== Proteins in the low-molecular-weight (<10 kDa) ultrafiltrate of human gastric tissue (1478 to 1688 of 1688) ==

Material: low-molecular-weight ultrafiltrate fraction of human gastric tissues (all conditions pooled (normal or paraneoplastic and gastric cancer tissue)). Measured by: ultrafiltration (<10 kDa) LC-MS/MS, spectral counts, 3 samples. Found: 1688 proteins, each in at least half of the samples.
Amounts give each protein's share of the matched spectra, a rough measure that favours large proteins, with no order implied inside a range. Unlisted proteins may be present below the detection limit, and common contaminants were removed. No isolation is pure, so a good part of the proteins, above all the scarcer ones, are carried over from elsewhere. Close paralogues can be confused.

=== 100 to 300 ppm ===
* AFG3L2 [Q9Y4W6]
* CFL2 [Q9Y281]
* DCLK1 [O15075]
* DCTN3 [O75935]
* ETHE1 [O95571]
* FAM162A [Q96A26]
* GMFB [P60983]
* IPO5 [O00410]
* PCYT1A [P49585]

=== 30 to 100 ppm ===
* ACOT9 [Q9Y305]
* ACP2 [P11117]
* ADRM1 [Q16186]
* AGL [P35573]
* AHSA1 [O95433]
* AIMP2 [Q13155]
* AP1G1 [O43747]
* AP1M2 [Q9Y6Q5]
* AP2A2 [O94973]
* APIP [Q96GX9]
* APOC3 [P02656]
* APOD [P05090]
* APOH [P02749]
* ARF4 [P18085]
* ARPC5L [Q9BPX5]
* ASPSCR1 [Q9BZE9]
* ATG3 [Q9NT62]
* ATP1B3 [P54709]
* ATP5MF [P56134]
* BANF1 [O75531]
* BCCIP [Q9P287]
* C4A [P0C0L4]
* C8orf82 [Q6P1X6]
* CA13 [Q8N1Q1]
* CAPS [Q13938]
* CBFB [Q13951]
* CCDC22 [O60826]
* CD9 [P21926]
* CDK5RAP3 [Q96JB5]
* CFD [P00746]
* CFI [P05156]
* CHCHD3 [Q9NX63]
* CIAPIN1 [Q6FI81]
* CLEC3B [P05452]
* CLIP1 [P30622]
* CLPB [Q9H078]
* CLTA [P09496]
* CNOT3 [O75175]
* COPS8 [Q99627]
* COQ5 [Q5HYK3]
* COX7A2 [P14406]
* CPNE1 [Q99829]
* CSDE1 [O75534]
* CSNK2B [P67870]
* CUTA [O60888]
* CYC1 [P08574]
* CYFIP1 [Q7L576]
* DCTN4 [Q9UJW0]
* DCTPP1 [Q9H773]
* DEF6 [Q9H4E7]
* DHRS11 [Q6UWP2]
* DNAJC1 [Q96KC8]
* DNAJC9 [Q8WXX5]
* DUSP23 [Q9BVJ7]
* DYNLL1 [P63167]
* DYNLRB1 [Q9NP97]
* DYNLT1 [P63172]
* EIF2B3 [Q9NR50]
* EIF2B4 [Q9UI10]
* EIF3H [O15372]
* EIF3K [Q9UBQ5]
* ERAP1 [Q9NZ08]
* ERGIC1 [Q969X5]
* F11R [Q9Y624]
* FBLN1 [P23142]
* FDX1 [P10109]
* FHL1 [Q13642]
* FKBP5 [Q13451]
* FKBP8 [Q14318]
* FNBP1 [Q96RU3]
* GIGYF2 [Q6Y7W6]
* GIMAP4 [Q9NUV9]
* GLIPR2 [Q9H4G4]
* GLRX5 [Q86SX6]
* GNL1 [P36915]
* GNS [P15586]
* GORASP2 [Q9H8Y8]
* GPD1 [P21695]
* GPHN [Q9NQX3]
* GPKOW [Q92917]
* GPX4 [P36969]
* GRIPAP1 [Q4V328]
* GUK1 [Q16774]
* H2AZ1 [P0C0S5]
* HDDC2 [Q7Z4H3]
* HIGD1A [Q9Y241]
* HTATIP2 [Q9BUP3]
* HYI [Q5T013]
* IGLV3-10 [A0A075B6K4]
* IL1RN [P18510]
* IPO7 [O95373]
* IRF4 [Q15306]
* ISOC2 [Q96AB3]
* ITGAV [P06756]
* ITGB1 [P05556]
* KANK2 [Q63ZY3]
* KLC1 [Q07866]
* LAMTOR1 [Q6IAA8]
* LAMTOR4 [Q0VGL1]
* LGALS4 [P56470]
* LGALS9B [Q3B8N2]
* LGMN [Q99538]
* MAP1LC3B2 [A6NCE7]
* MCM6 [Q14566]
* MECR [Q9BV79]
* METTL26 [Q96S19]
* MRPL38 [Q96DV4]
* MRPL40 [Q9NQ50]
* MRPL43 [Q8N983]
* MX1 [P20591]
* NDUFA13 [Q9P0J0]
* NDUFA5 [Q16718]
* NDUFAF2 [Q8N183]
* NDUFB4 [O95168]
* NDUFB7 [P17568]
* NDUFS5 [O43920]
* NIBAN1 [Q9BZQ8]
* NME3 [Q13232]
* NUDCD2 [Q8WVJ2]
* NUDT16 [Q96DE0]
* NUMA1 [Q14980]
* OARD1 [Q9Y530]
* OCIAD2 [Q56VL3]
* OLFML1 [Q6UWY5]
* OSBP [P22059]
* PAFAH1B1 [P43034]
* PAFAH1B2 [P68402]
* PALM2AKAP2 [Q9Y2D5]
* PC [P11498]
* PFDN2 [Q9UHV9]
* PFDN6 [O15212]
* PGP [A6NDG6]
* PLBD2 [Q8NHP8]
* PLCG2 [P16885]
* PLEKHA6 [Q9Y2H5]
* PPIC [P45877]
* PPID [Q08752]
* PPIH [O43447]
* PPM1F [P49593]
* PPP1CB [P62140]
* PRPF40A [O75400]
* PSMB6 [P28072]
* PSPH [P78330]
* PTP4A1 [Q93096]
* PTPN1 [P18031]
* PUS1 [Q9Y606]
* RAB10 [P61026]
* RAB18 [Q9NP72]
* RAB5B [P61020]
* RAB8A [P61006]
* RABL6 [Q3YEC7]
* RAC1 [P63000]
* RAP2B [P61225]
* RDH13 [Q8NBN7]
* RDH14 [Q9HBH5]
* RPL18A [Q02543]
* RPL9 [P32969]
* RPS26 [P62854]
* S100A4 [P26447]
* SAA4 [P35542]
* SAR1A [Q9NR31]
* SCO1 [O75880]
* SDHA [P31040]
* SEC11C [Q9BY50]
* SELENOF [O60613]
* SEPTIN8 [Q92599]
* SERPINA5 [P05154]
* SERPIND1 [P05546]
* SFXN1 [Q9H9B4]
* SH3KBP1 [Q96B97]
* SLC12A2 [P55011]
* SLC25A4 [P12235]
* SLC25A6 [P12236]
* SLC35A4 [L0R6Q1]
* SLTM [Q9NWH9]
* SNAPIN [O95295]
* SNRPD3 [P62318]
* SNRPGP15 [A8MWD9]
* SNX27 [Q96L92]
* SPAG7 [O75391]
* STAM [Q92783]
* SYNGR2 [O43760]
* SYNJ2BP [P57105]
* TACO1 [Q9BSH4]
* TCOF1 [Q13428]
* TFG [Q92734]
* TGM2 [P21980]
* TMEM256 [Q8N2U0]
* TRAPPC3 [O43617]
* TRMT112 [Q9UI30]
* TTC38 [Q5R3I4]
* TUBA4A [P68366]
* TWF1 [Q12792]
* UBE2G1 [P62253]
* UBE2L6 [O14933]
* UFM1 [P61960]
* UMPS [P11172]
* VPS28 [Q9UK41]
* VPS29 [Q9UBQ0]
* VWA5A [O00534]
* YBX1 [P67809]
* ZPR1 [O75312]